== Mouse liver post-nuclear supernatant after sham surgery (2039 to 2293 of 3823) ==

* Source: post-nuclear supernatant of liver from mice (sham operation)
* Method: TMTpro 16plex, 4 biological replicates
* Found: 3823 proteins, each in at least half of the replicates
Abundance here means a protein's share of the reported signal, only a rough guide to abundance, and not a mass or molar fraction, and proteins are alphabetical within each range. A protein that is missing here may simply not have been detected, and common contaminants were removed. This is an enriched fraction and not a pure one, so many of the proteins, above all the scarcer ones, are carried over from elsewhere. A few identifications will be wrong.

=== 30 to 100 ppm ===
gene	description
Aadat	Kynurenine/alpha-aminoadipate aminotransferase, mitochondrial
Aamp	Angio-associated migratory protein
Acbd5	Acyl-CoA-binding domain-containing protein 5
Add1	Alpha-adducin
Ago2	Protein argonaute-2
Ahcyl2	Putative adenosylhomocysteinase 3
Akap8	A-kinase anchor protein 8
Akr1b10	Aldo-keto reductase family 1, member B10 (aldose reductase)
Alcam	CD166 antigen
Alkbh3	Alpha-ketoglutarate-dependent dioxygenase alkB homolog 3
Als2	Alsin
Ap1g1	AP-1 complex subunit gamma-1
Ap3d1	AP-3 complex subunit delta-1
Araf	Serine/threonine-protein kinase A-Raf
Arfgap3	ADP-ribosylation factor GTPase-activating protein 3
Arhgap5	Rho GTPase-activating protein 5
Arih1	E3 ubiquitin-protein ligase ARIH1
Armc1	Armadillo repeat-containing protein 1
Arpc3	Actin-related protein 2/3 complex subunit 3
Arpc5l	Actin-related protein 2/3 complex subunit 5-like protein
Ascc1	Activating signal cointegrator 1 complex subunit 1
Asrgl1	Isoaspartyl peptidase/L-asparaginase
Ate1	Arginyl-tRNA--protein transferase 1
Atox1	Copper transport protein ATOX1
Atp13a1	Endoplasmic reticulum transmembrane helix translocase
Atp6v0a1	V-type proton ATPase 116 kDa subunit a 1
Babam1	BRISC and BRCA1-A complex member 1
Bag5	BAG family molecular chaperone regulator 5
Birc6	Dual E2 ubiquitin-conjugating enzyme/E3 ubiquitin-protein ligase BIRC6
Bltp3b	Bridge-like lipid transfer protein family member 3B
C7	Complement component C7
C8g	Complement component C8 gamma chain
Ca8	Carbonic anhydrase-related protein
Calm1	Calmodulin-1
Camsap3	Calmodulin-regulated spectrin-associated protein 3
Ccdc6	Coiled-coil domain-containing protein 6
Cd36	Platelet glycoprotein 4
Cdk11b	Cyclin-dependent kinase 11B
Cdkn2aip	CDKN2A-interacting protein
Cebpa	CCAAT/enhancer-binding protein alpha
Celf1	CUGBP Elav-like family member 1
Chmp2b	Charged multivesicular body protein 2b
Chmp5	Charged multivesicular body protein 5
Ciapin1	Anamorsin
Ckb	Creatine kinase B-type
Cmtr1	Cap-specific mRNA (nucleoside-2'-O-)-methyltransferase 1
Colgalt1	Procollagen galactosyltransferase 1
Cops7a	COP9 signalosome complex subunit 7a
Cox4i1	Cytochrome c oxidase subunit 4 isoform 1, mitochondrial
Cpn2	Carboxypeptidase N subunit 2
Cpsf7	Cleavage and polyadenylation specificity factor subunit 7
Cpt1a	Carnitine O-palmitoyltransferase 1, liver isoform
Csnk1a1	Casein kinase I isoform alpha
Csnk1d	Casein kinase I isoform delta
Cstf1	Cleavage stimulation factor subunit 1
Ctif	CBP80/20-dependent translation initiation factor
Ctnnb1	Catenin beta-1
Cyrib	CYFIP-related Rac1 interactor B
D8Ertd738e	Leydig cell tumor 10 kDa protein homolog
Dab2	Disabled homolog 2
Dhcr7	7-dehydrocholesterol reductase
Dnajc1	DnaJ homolog subfamily C member 1
Dnajc25	DnaJ homolog subfamily C member 25
Dpysl3	Dihydropyrimidinase-related protein 3
Drg2	Developmentally-regulated GTP-binding protein 2
Dtd2	D-aminoacyl-tRNA deacylase 2
Eef1a2	Elongation factor 1-alpha 2
Ehd4	EH domain-containing protein 4
Eif2b2	Translation initiation factor eIF2B subunit beta
Eif2s3y	Eukaryotic translation initiation factor 2 subunit 3, Y-linked
Eif3m	Eukaryotic translation initiation factor 3 subunit M
Elp3	Elongator complex protein 3
Epb41	Protein 4.1
Ero1a	ERO1-like protein alpha
Etfdh	Electron transfer flavoprotein-ubiquinone oxidoreductase, mitochondrial
Evi5	Ecotropic viral integration site 5 protein
Exoc2	Exocyst complex component 2
F9	Coagulation factor IX
Fam3c	Protein FAM3C
Fam98c	Family with sequence similarity 98, member C
Flad1	FAD synthase
Foxk1	Forkhead box protein K1
Gapvd1	GTPase-activating protein and VPS9 domain-containing protein 1
Gbp6	Guanylate-binding protein 6
Gcc1	GRIP and coiled-coil domain-containing protein 1
Get3	ATPase GET3
Gmfb	Glia maturation factor beta
Gsk3b	Glycogen synthase kinase-3 beta
Hsdl2	Hydroxysteroid dehydrogenase-like protein 2
Hspg2	Basement membrane-specific heparan sulfate proteoglycan core protein
Idnk	Probable gluconokinase
Ifi204	Interferon-activable protein 204
Ighv1-31	Immunoglobulin heavy variable 1-31
Ilvbl	2-hydroxyacyl-CoA lyase 2
Inpp5f	Phosphatidylinositide phosphatase SAC2
Irgq	Immunity-related GTPase family Q protein
Ivns1abp	Influenza virus NS1A-binding protein homolog
Kif1c	Kinesin-like protein KIF1C
Kmo	Kynurenine 3-monooxygenase
Kpna6	Importin subunit alpha-7
Kras	GTPase KRas
Lamp2	Lysosome-associated membrane glycoprotein 2
Lancl1	Glutathione S-transferase LANCL1
Larp7	La-related protein 7
Lclat1	Lysocardiolipin acyltransferase 1
Lcmt1	Leucine carboxyl methyltransferase 1
Lcn2	Neutrophil gelatinase-associated lipocalin
Ldhb	L-lactate dehydrogenase B chain
Lhpp	Phospholysine phosphohistidine inorganic pyrophosphate phosphatase
Lmf1	Lipase maturation factor 1
Lonp1	Lon protease homolog, mitochondrial
Lonp2	Lon protease homolog 2, peroxisomal
Lrrc40	Leucine-rich repeat-containing protein 40
Lsm6	U6 snRNA-associated Sm-like protein LSm6
Lum	Lumican
Man2c1	Alpha-mannosidase 2C1
Manf	Mesencephalic astrocyte-derived neurotrophic factor
Map4k5	Mitogen-activated protein kinase kinase kinase kinase 5
Mapk14	Mitogen-activated protein kinase 14
Mapre2	Microtubule-associated protein RP/EB family member 2
Marcksl1	MARCKS-related protein
Mbd2	Methyl-CpG-binding domain protein 2
Mcts1	Malignant T-cell-amplified sequence 1
Mindy1	Ubiquitin carboxyl-terminal hydrolase MINDY-1
Mink1	Misshapen-like kinase 1
Mpdz	Multiple PDZ domain protein
Mtarc1	Mitochondrial amidoxime-reducing component 1
Mtmr1	Phosphatidylinositol-3-phosphate phosphatase MTMR1
Mtpn	Myotrophin
Mvd	Diphosphomevalonate decarboxylase
Mydgf	Myeloid-derived growth factor
Nadk2	NAD kinase 2, mitochondrial
Nagk	N-acetyl-D-glucosamine kinase
Nceh1	Neutral cholesterol ester hydrolase 1
Nckap1	Nck-associated protein 1
Ndufv1	NADH dehydrogenase [ubiquinone] flavoprotein 1, mitochondrial
Nedd8	Ubiquitin-like protein NEDD8
Nelfe	Negative elongation factor E
Nfia	Nuclear factor 1 A-type
Nfix	Nuclear factor 1 X-type
Nherf2	Na(+)/H(+) exchange regulatory cofactor NHE-RF2
Nnt	NAD(P) transhydrogenase, mitochondrial
Nr3c1	Glucocorticoid receptor
Nup153	Nuclear pore complex protein Nup153
Nup93	Nuclear pore complex protein Nup93
Nxf1	Nuclear RNA export factor 1
Ogfr	Opioid growth factor receptor
Pawr	PRKC apoptosis WT1 regulator protein
Pcmtd1	Protein-L-isoaspartate O-methyltransferase domain-containing protein 1
Pcna	Proliferating cell nuclear antigen
Pde12	2',5'-phosphodiesterase 12
Pdhb	Pyruvate dehydrogenase E1 component subunit beta, mitochondrial
Pfkfb3	6-phosphofructo-2-kinase/fructose-2, 6-biphosphatase 3 splice variant 2
Phb1	Prohibitin 1
Pip4k2b	Phosphatidylinositol 5-phosphate 4-kinase type-2 beta
Pkp2	Plakophilin-2
Plekhf2	Pleckstrin homology domain-containing family F member 2
Plxnb2	Plexin-B2
Pon3	Serum paraoxonase/lactonase 3
Ppp1cb	Serine/threonine-protein phosphatase PP1-beta catalytic subunit
Ppp1r12c	Protein phosphatase 1 regulatory subunit 12C
Ppp2r2d	Serine/threonine-protein phosphatase 2A 55 kDa regulatory subunit B delta isoform
Ppp2r5d	Serine/threonine-protein phosphatase 2A 56 kDa regulatory subunit
Ppp6c	Serine/threonine-protein phosphatase 6 catalytic subunit
Ppp6r3	Serine/threonine-protein phosphatase 6 regulatory subunit 3
Prdx4	Peroxiredoxin-4
Prmt5	Protein arginine N-methyltransferase 5
Proc	Vitamin K-dependent protein C
Psme4	Proteasome activator complex subunit 4
Ptbp3	Polypyrimidine tract-binding protein 3
Ptgr1	Prostaglandin reductase 1
Ptpn23	Tyrosine-protein phosphatase non-receptor type 23
Rab5a	Ras-related protein Rab-5A
Rab9a	Ras-related protein Rab-9A
Rabep2	Rab GTPase-binding effector protein 2
Rap1b	Ras-related protein Rap-1b
Rbm26	RNA-binding protein 26
Rbm27	RNA-binding protein 27
Rbmx	RNA-binding motif protein, X chromosome
Reps1	RalBP1-associated Eps domain-containing protein 1
Rer1	Protein RER1
Ripk1	Receptor-interacting serine/threonine-protein kinase 1
Rpap3	RNA polymerase II-associated protein 3
Rps27l	Small ribosomal subunit protein eS27-like
Rps6ka1	Ribosomal protein S6 kinase alpha-1
Sbf1	Myotubularin-related protein 5
Scamp2	Secretory carrier-associated membrane protein 2
Scarb1	Scavenger receptor class B member 1
Scfd2	Sec1 family domain-containing protein 2
Sdf2	Stromal cell-derived factor 2
Sephs1	Selenide, water dikinase 1
Serpina1d	Alpha-1-antitrypsin 1-4
Serpinf1	Pigment epithelium-derived factor
Sh3glb1	Endophilin-B1
Sirt2	NAD-dependent protein deacetylase sirtuin-2
Skp1	S-phase kinase-associated protein 1
Slc25a13	Electrogenic aspartate/glutamate antiporter SLC25A13, mitochondrial
Slc38a4	Sodium-coupled neutral amino acid transporter 4
Slco1b2	Solute carrier organic anion transporter family member 1B2
Slmap	Sarcolemmal membrane-associated protein
Sltm	SAFB-like transcription modulator
Smap1	Stromal membrane-associated protein 1
Smoc1	SPARC-related modular calcium-binding protein 1
Smu1	WD40 repeat-containing protein SMU1
Snrpg	Small nuclear ribonucleoprotein G
Snx27	Sorting nexin-27
Snx9	Sorting nexin-9
Sphk2	Sphingosine kinase 2
Srrm1	Serine/arginine repetitive matrix protein 1
Srsf10	Serine/arginine-rich splicing factor 10
Ssr4	Translocon-associated protein subunit delta
St6gal1	Beta-galactoside alpha-2,6-sialyltransferase 1
Stam	Signal transducing adapter molecule 1
Stard5	StAR-related lipid transfer protein 5
Strn4	Striatin-4
Stx17	Syntaxin-17
Stx7	Syntaxin-7
Sub1	Activated RNA polymerase II transcriptional coactivator p15
Sult5a1	Sulfotransferase
Sumo2	Small ubiquitin-related modifier 2
Surf4	Surfeit locus protein 4
Swap70	Switch-associated protein 70
Sympk	Symplekin
Tagln2	Transgelin-2
Tbl2	Transducin beta-like protein 2
Tex2	Testis-expressed protein 2
Tex264	Testis-expressed protein 264 homolog
Tfip11	Tuftelin-interacting protein 11
Tgoln1	Trans-Golgi network integral membrane protein 1
Tmbim6	Bax inhibitor 1
Tmed5	Transmembrane emp24 domain-containing protein 5
Tmem214	Transmembrane protein 214
Tmx1	Thioredoxin-related transmembrane protein 1
Trim14	Tripartite motif-containing protein 14
Trir	Telomerase RNA component interacting RNase
Ttc1	Tetratricopeptide repeat protein 1
Ttr	Transthyretin
Ube2k	Ubiquitin-conjugating enzyme E2 K
Ubr2	E3 ubiquitin-protein ligase UBR2
Ugt2b35	UDP-glucuronosyltransferase
Upf3b	UPF3 regulator of nonsense transcripts homolog B (yeast)
Urah	5-hydroxyisourate hydrolase
Usp19	Ubiquitin carboxyl-terminal hydrolase 19
Vav2	Guanine nucleotide exchange factor VAV2
Vps11	Vacuolar protein sorting-associated protein 11 homolog
Vps29	Vacuolar protein sorting-associated protein 29
Wdr26	WD repeat-containing protein 26
Wipi2	WD repeat domain phosphoinositide-interacting protein 2
Wnk1	Serine/threonine-protein kinase WNK1
Xab2	Pre-mRNA-splicing factor SYF1
Ylpm1	YLP motif-containing protein 1
Ythdc1	YTH domain-containing protein 1
Zbtb8os	Protein archease
Zcchc8	Zinc finger CCHC domain-containing protein 8
Zyx	Zyxin